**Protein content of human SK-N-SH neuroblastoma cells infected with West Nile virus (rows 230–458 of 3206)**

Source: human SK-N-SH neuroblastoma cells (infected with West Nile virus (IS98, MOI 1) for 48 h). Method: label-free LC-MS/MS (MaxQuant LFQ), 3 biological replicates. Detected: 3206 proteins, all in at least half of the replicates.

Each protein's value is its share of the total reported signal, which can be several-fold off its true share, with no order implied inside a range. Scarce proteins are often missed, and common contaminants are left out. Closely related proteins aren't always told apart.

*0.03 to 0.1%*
• ACAA2 (3-ketoacyl-CoA thiolase, mitochondrial)
• ACADVL (Very long-chain specific acyl-CoA dehydrogenase, mitochondrial)
• ACAT1 (Acetyl-CoA acetyltransferase, mitochondrial)
• ACTR3 (Actin-related protein 3)
• ADH5 (Alcohol dehydrogenase class-3)
• AHCY (Adenosylhomocysteinase)
• AHSA1 (Activator of 90 kDa heat shock protein ATPase homolog 1)
• AKR1B1 (Aldo-keto reductase family 1 member B1)
• ALCAM (CD166 antigen)
• ALDH18A1 (Delta-1-pyrroline-5-carboxylate synthase)
• ANP32A (Acidic leucine-rich nuclear phosphoprotein 32 family member A)
• AP2B1 (AP-2 complex subunit beta)
• ARPC1B (Actin-related protein 2/3 complex subunit 1B)
• ARPC2 (Actin-related protein 2/3 complex subunit 2)
• ATIC (Bifunctional purine biosynthesis protein ATIC)
• ATP1A1 (Sodium/potassium-transporting ATPase subunit alpha-1)
• ATP2A2 (Sarcoplasmic/endoplasmic reticulum calcium ATPase 2)
• ATP5PO (ATP synthase peripheral stalk subunit OSCP, mitochondrial)
• BANF1 (Barrier-to-autointegration factor)
• BCLAF1 (Bcl-2-associated transcription factor 1)
• CACYBP (Calcyclin-binding protein)
• CAND1 (Cullin-associated NEDD8-dissociated protein 1)
• CANX (Calnexin)
• CAPZA1 (F-actin-capping protein subunit alpha-1)
• CAPZB (F-actin-capping protein subunit beta)
• CCAR2 (Cell cycle and apoptosis regulator protein 2)
• CD44 (CD44 antigen)
• CDC37 (Hsp90 co-chaperone Cdc37)
• CLIC4 (Chloride intracellular channel protein 4)
• CLINT1 (Clathrin interactor 1)
• CLTA (Clathrin light chain A)
• COPA (Coatomer subunit alpha)
• CORO1C (Coronin-1C)
• CS (Citrate synthase, mitochondrial)
• CSRP1 (Cysteine and glycine-rich protein 1)
• CTSB (Cathepsin B)
• CTSD (Cathepsin D)
• CTTN (Src substrate cortactin)
• CYCS (Cytochrome c)
• DARS1 (Aspartate--tRNA ligase, cytoplasmic)
• DDB1 (DNA damage-binding protein 1)
• DDX1 (ATP-dependent RNA helicase DDX1)
• DDX21 (Nucleolar RNA helicase 2)
• DDX3X/DDX3Y (ATP-dependent RNA helicase DDX3X)
• DHCR24 (Delta(24)-sterol reductase)
• DHX15 (ATP-dependent RNA helicase DHX15)
• DLD (Dihydrolipoyl dehydrogenase, mitochondrial)
• DPYSL3 (Dihydropyrimidinase-related protein 3)
• ECHS1 (Enoyl-CoA hydratase, mitochondrial)
• EEF1B2 (Elongation factor 1-beta)
• EEF1D (Elongation factor 1-delta)
• EFTUD2 (116 kDa U5 small nuclear ribonucleoprotein component)
• EIF2S1 (Eukaryotic translation initiation factor 2 subunit 1)
• EIF3A (Eukaryotic translation initiation factor 3 subunit A)
• EIF3B (Eukaryotic translation initiation factor 3 subunit B)
• EIF4A3 (Eukaryotic initiation factor 4A-III)
• EIF4H (Eukaryotic translation initiation factor 4H)
• ELAVL1 (ELAV-like protein 1)
• ENAH (Protein enabled homolog)
• FBL (rRNA 2'-O-methyltransferase fibrillarin)
• FH (Fumarate hydratase, mitochondrial)
• FUBP1 (Far upstream element-binding protein 1)
• FUS (RNA-binding protein FUS)
• G3BP1 (Ras GTPase-activating protein-binding protein 1)
• G6PD (Glucose-6-phosphate 1-dehydrogenase)
• GARS1 (Glycine--tRNA ligase)
• GART (Trifunctional purine biosynthetic protein adenosine-3)
• GLS (Glutaminase kidney isoform, mitochondrial)
• GLUD1/GLUD2 (Glutamate dehydrogenase 1, mitochondrial)
• GNB1 (Guanine nucleotide-binding protein G(I)/G(S)/G(T) subunit beta-1)
• GSTO1 (Glutathione S-transferase omega-1)
• H1-4 (Histone H1.4)
• H2AZ2/H2AZ1 (Histone H2A.V)
• HADHB (Trifunctional enzyme subunit beta, mitochondrial)
• HDGF (Hepatoma-derived growth factor)
• HDLBP (Vigilin)
• HK1 (Hexokinase-1)
• HMGB2 (High mobility group protein B2)
• HNRNPA0 (Heterogeneous nuclear ribonucleoprotein A0)
• HNRNPAB (Heterogeneous nuclear ribonucleoprotein A/B)
• HNRNPDL (Heterogeneous nuclear ribonucleoprotein D-like)
• HNRNPH3 (Heterogeneous nuclear ribonucleoprotein H3)
• HNRNPR (Heterogeneous nuclear ribonucleoprotein R)
• HSD17B4 (Peroxisomal multifunctional enzyme type 2)
• HSPH1 (Heat shock protein 105 kDa)
• IARS1 (Isoleucine--tRNA ligase, cytoplasmic)
• IARS2 (Isoleucine--tRNA ligase, mitochondrial)
• IDH2 (Isocitrate dehydrogenase [NADP], mitochondrial)
• IGF2BP3 (Insulin-like growth factor 2 mRNA-binding protein 3)
• ILF2 (Interleukin enhancer-binding factor 2)
• INA (Alpha-internexin)
• IPO5 (Importin-5)
• IQGAP1 (Ras GTPase-activating-like protein IQGAP1)
• ITGA3 (Integrin alpha-3)
• KHDRBS1 (KH domain-containing, RNA-binding, signal transduction-associated protein 1)
• KTN1 (Kinectin)
• LASP1 (LIM and SH3 domain protein 1)
• LMO7 (LIM domain only protein 7)
• LONP1 (Lon protease homolog, mitochondrial)
• LRRC59 (Leucine-rich repeat-containing protein 59)
• MACROH2A1 (Core histone macro-H2A.1)
• MAP4 (Microtubule-associated protein 4)
• MCM6 (DNA replication licensing factor MCM6)
• MCM7 (DNA replication licensing factor MCM7)
• MDH1 (Malate dehydrogenase, cytoplasmic)
• MIF (Macrophage migration inhibitory factor)
• MTHFD1 (C-1-tetrahydrofolate synthase, cytoplasmic)
• MYL12A/MYL12B/MYL9 (Myosin regulatory light chain 12A)
• MYL6B (Myosin light chain 6B)
• MYO1C (Unconventional myosin-Ic)
• MYOF (Myoferlin)
• NAP1L1 (Nucleosome assembly protein 1-like 1)
• NAP1L4 (Nucleosome assembly protein 1-like 4)
• NASP (Nuclear autoantigenic sperm protein)
• NIBAN1 (Protein Niban 1)
• NPEPPS (Puromycin-sensitive aminopeptidase)
• NUDC (Nuclear migration protein nudC)
• NUMA1 (Nuclear mitotic apparatus protein 1)
• P4HA1 (Prolyl 4-hydroxylase subunit alpha-1)
• PA2G4 (Proliferation-associated protein 2G4)
• PAICS (Bifunctional phosphoribosylaminoimidazole carboxylase/phosphoribosylaminoimidazole succinocarboxamide synthetase)
• PARP1 (Poly [ADP-ribose] polymerase 1)
• PCNA (Proliferating cell nuclear antigen)
• PDCD6IP (Programmed cell death 6-interacting protein)
• PEBP1 (Phosphatidylethanolamine-binding protein 1)
• PHGDH (D-3-phosphoglycerate dehydrogenase)
• PLIN3 (Perilipin-3)
• PLOD3 (Multifunctional procollagen lysine hydroxylase and glycosyltransferase LH3)
• PPA1 (Inorganic pyrophosphatase)
• PPP1CA (Serine/threonine-protein phosphatase PP1-alpha catalytic subunit)
• PPP2R1A (Serine/threonine-protein phosphatase 2A 65 kDa regulatory subunit A alpha isoform)
• PRDX4 (Peroxiredoxin-4)
• PRDX5 (Peroxiredoxin-5, mitochondrial)
• PRMT1 (Protein arginine N-methyltransferase 1)
• PRPF8 (Pre-mRNA-processing-splicing factor 8)
• PSMA1 (Proteasome subunit alpha type-1)
• PSMA7 (Proteasome subunit alpha type-7)
• PSMC2 (26S proteasome regulatory subunit 7)
• PSMC4 (26S proteasome regulatory subunit 6B)
• PSMD1 (26S proteasome non-ATPase regulatory subunit 1)
• PSMD11 (26S proteasome non-ATPase regulatory subunit 11)
• PSMD2 (26S proteasome non-ATPase regulatory subunit 2)
• PSME1 (Proteasome activator complex subunit 1)
• PTGES3 (Prostaglandin E synthase 3)
• RAB1A (Ras-related protein Rab-1A)
• RAB7A (Ras-related protein Rab-7a)
• RALY (RNA-binding protein Raly)
• RANBP1 (Ran-specific GTPase-activating protein)
• RANBP2 (E3 SUMO-protein ligase RanBP2)
• RARS1 (Arginine--tRNA ligase, cytoplasmic)
• RBBP4 (Histone-binding protein RBBP4)
• RBBP7 (Histone-binding protein RBBP7)
• RBM14 (RNA-binding protein 14)
• RCC2 (Protein RCC2)
• RHOA (Transforming protein RhoA)
• RNH1 (Ribonuclease inhibitor)
• RPL11 (Large ribosomal subunit protein uL5)
• RPL12 (Large ribosomal subunit protein uL11)
• RPL14 (Large ribosomal subunit protein eL14)
• RPL19 (Large ribosomal subunit protein eL19)
• RPL21 (Large ribosomal subunit protein eL21)
• RPL22 (Large ribosomal subunit protein eL22)
• RPL23 (Large ribosomal subunit protein uL14)
• RPL23A (Large ribosomal subunit protein uL23)
• RPL24 (Large ribosomal subunit protein eL24)
• RPL26 (Large ribosomal subunit protein uL24)
• RPL27A (Large ribosomal subunit protein uL15)
• RPL29 (Large ribosomal subunit protein eL29)
• RPL31 (Large ribosomal subunit protein eL31)
• RPL34 (Large ribosomal subunit protein eL34)
• RPL35A (Large ribosomal subunit protein eL33)
• RPL36 (Large ribosomal subunit protein eL36)
• RPL37A (Large ribosomal subunit protein eL43)
• RPL9 (Large ribosomal subunit protein uL6)
• RPS10 (Small ribosomal subunit protein eS10)
• RPS14 (Small ribosomal subunit protein uS11)
• RPS16 (Small ribosomal subunit protein uS9)
• RPS17 (Small ribosomal subunit protein eS17)
• RPS20 (Small ribosomal subunit protein uS10)
• RPS21 (Small ribosomal subunit protein eS21)
• RPS23 (Small ribosomal subunit protein uS12)
• RPS25 (Small ribosomal subunit protein eS25)
• RPS26/RPS26P11 (Small ribosomal subunit protein eS26)
• RPS28 (Small ribosomal subunit protein eS28)
• RPS5 (Small ribosomal subunit protein uS7)
• RPS6 (Small ribosomal subunit protein eS6)
• RSL1D1 (Ribosomal L1 domain-containing protein 1)
• RUVBL1 (RuvB-like 1)
• S100A10 (Protein S100-A10)
• SDHA (Succinate dehydrogenase [ubiquinone] flavoprotein subunit, mitochondrial)
• SEPTIN11 (Septin-11)
• SEPTIN7 (Septin-7)
• SEPTIN9 (Septin-9)
• SET (Protein SET)
• SF3A1 (Splicing factor 3A subunit 1)
• SF3B2 (Splicing factor 3B subunit 2)
• SF3B3 (Splicing factor 3B subunit 3)
• SHMT2 (Serine hydroxymethyltransferase, mitochondrial)
• SNRNP200 (U5 small nuclear ribonucleoprotein 200 kDa helicase)
• SNRPB/SNRPN (Small nuclear ribonucleoprotein-associated proteins B and B')
• SNRPD2 (Small nuclear ribonucleoprotein Sm D2)
• SNRPD3 (Small nuclear ribonucleoprotein Sm D3)
• SNU13 (NHP2-like protein 1)
• SOD1 (Superoxide dismutase [Cu-Zn])
• SRSF2 (Serine/arginine-rich splicing factor 2)
• SRSF3 (Serine/arginine-rich splicing factor 3)
• SRSF7 (Serine/arginine-rich splicing factor 7)
• SSB (Lupus La protein)
• SSRP1 (FACT complex subunit SSRP1)
• STOML2 (Stomatin-like protein 2, mitochondrial)
• STRAP (Serine-threonine kinase receptor-associated protein)
• SUMO2 (Small ubiquitin-related modifier 2)
• TCOF1 (Treacle protein)
• THRAP3 (Thyroid hormone receptor-associated protein 3)
• TNC (Tenascin)
• TPD52L2 (Tumor protein D54)
• TPT1 (Translationally-controlled tumor protein)
• TRA2B (Transformer-2 protein homolog beta)
• U2AF2 (Splicing factor U2AF 65 kDa subunit)
• UBAP2L (Ubiquitin-associated protein 2-like)
• UBE2N (Ubiquitin-conjugating enzyme E2 N)
• UGGT1 (UDP-glucose:glycoprotein glucosyltransferase 1)
• UQCRC1 (Cytochrome b-c1 complex subunit 1, mitochondrial)
• UQCRC2 (Cytochrome b-c1 complex subunit 2, mitochondrial)
• USP5 (Ubiquitin carboxyl-terminal hydrolase 5)
• VGF (Neurosecretory protein VGF)
• YWHAB (14-3-3 protein beta/alpha)
• YWHAH (14-3-3 protein eta)
• YWHAQ (14-3-3 protein theta)